## VIT_05s0051g00830 dihydroxy-acid dehydratase, Vitis vinifera

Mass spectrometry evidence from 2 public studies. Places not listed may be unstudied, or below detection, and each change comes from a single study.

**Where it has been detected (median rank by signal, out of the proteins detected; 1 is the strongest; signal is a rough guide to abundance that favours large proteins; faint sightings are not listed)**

  berry mesocarp	#430 of 1400 (1 study)
  leaf (Vitis vinifera with Grapevine red blotch virus)	#1100 of 3000 (1 study)
  young leaf	#1000 of 2400 (1 study)
  leaf	#1200 of 2900 (1 study)
  young leaf (Vitis vinifera with Grapevine red blotch virus)	#1100 of 2400 (1 study)
  leaf petiole (Vitis vinifera with Grapevine red blotch virus)	#2500 of 4000 (1 study)
  leaf petiole	#2600 of 3900 (1 study)

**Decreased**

  berry mesocarp of Niagara Rosada grapevine | veraison vs pre-veraison | 3.6x (n=3)
  berry mesocarp of Niagara Rosada grapevine | post-veraison vs pre-veraison | 7.9x (n=3)
  berry mesocarp of Niagara Rosada grapevine | post-veraison vs veraison | 2.1x (n=3)